## Rhizobium favelukesii ialB – Invasion protein B Invasion-associated locus protein B [W6R8L5]

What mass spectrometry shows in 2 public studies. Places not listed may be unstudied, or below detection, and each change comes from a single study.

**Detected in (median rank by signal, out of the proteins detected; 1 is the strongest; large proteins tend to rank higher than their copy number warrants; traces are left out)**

cultured cells	no. 430 of 3300 (1 study)

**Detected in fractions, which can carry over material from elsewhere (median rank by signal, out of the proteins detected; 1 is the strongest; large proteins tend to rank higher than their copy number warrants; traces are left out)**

cultured cells, culture medium	no. 110 of 1000 (1 study)
cultured cells, cytosol	no. 500 of 1800 (1 study)